== A0A1D5NY55, Peptidylprolyl isomerase, Gallus gallus ==

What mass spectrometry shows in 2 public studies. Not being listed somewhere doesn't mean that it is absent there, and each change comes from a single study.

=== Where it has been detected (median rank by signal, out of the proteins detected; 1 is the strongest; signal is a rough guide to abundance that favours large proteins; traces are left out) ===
- midbrain; no. 2000 of 5800 (1 study)

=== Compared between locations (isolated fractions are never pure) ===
- migrasomes (collagen) vs cell body, in Gallus gallus embryo cells: 3.3× higher (n=3)
- migrasomes (trypsin) vs cell body, in Gallus gallus embryo cells: 3.4× higher (n=2)